Title: Rattus norvegicus Mapk10 Mitogen-activated protein kinase 10

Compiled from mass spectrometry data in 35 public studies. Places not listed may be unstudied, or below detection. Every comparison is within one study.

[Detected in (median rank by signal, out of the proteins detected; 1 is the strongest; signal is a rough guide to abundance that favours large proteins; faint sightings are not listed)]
- frontal cortex [no. 1200 of 5800 (2 studies, 1100 to 1300)]
- hippocampus [no. 1100 of 4200 (10 studies, middle half 960 to 1300)]
- neocortex [no. 1100 of 3300 (1 study)]
- nucleus accumbens [no. 1600 of 5900 (2 studies, 1200 to 2000)]
- medial amygdala [no. 1400 of 4500 (1 study)]
- medial prefrontal cortex [no. 1400 of 4500 (1 study)]
- cerebellar white matter [no. 1500 of 4900 (1 study)]
- brain [no. 1300 of 3300 (8 studies, middle half 1100 to 1600)]
- cerebellum molecular layer [no. 1600 of 5100 (1 study)]
- cortical neurons [no. 1700 of 4700 (1 study)]
- cardiomyocytes [no. 980 of 1500 (1 study)]
- spinal cord [no. 2100 of 6200 (3 studies, 940 to 4200)]
- trigeminal ganglion [no. 2000 of 4800 (1 study)]
- lateral septum [no. 2000 of 3800 (1 study)]
- heart [no. 1800 of 3100 (2 studies, 830 to 2800)]
- INS-1E cells [no. 3800 of 10000 (1 study)]
- neurointermediate lobe of pituitary [no. 4400 of 7400 (2 studies, 4100 to 4700)]

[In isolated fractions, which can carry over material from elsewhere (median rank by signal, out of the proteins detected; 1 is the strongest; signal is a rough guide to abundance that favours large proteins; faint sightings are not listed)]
- frontal cortex, synaptosomes [no. 1300 of 6700 (1 study)]
- INS-1E cells, cytoplasm [no. 1800 of 6800 (1 study)]

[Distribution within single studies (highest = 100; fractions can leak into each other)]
- fractions of INS-1E cells: cytoplasm 100, whole 32, nucleus 4, membranes 4

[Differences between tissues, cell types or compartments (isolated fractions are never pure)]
- cytoplasm vs total lysate [Rattus norvegicus INS-1E cells]: 2.2× higher (n=3)
- membrane fraction vs total lysate [Rattus norvegicus INS-1E cells]: 9.3× lower (n=3)
- nucleus vs total lysate [Rattus norvegicus INS-1E cells]: 7.1× lower (n=3)
- liver vs brain [Rattus norvegicus]: quantified only in brain (n=8, technical repeats)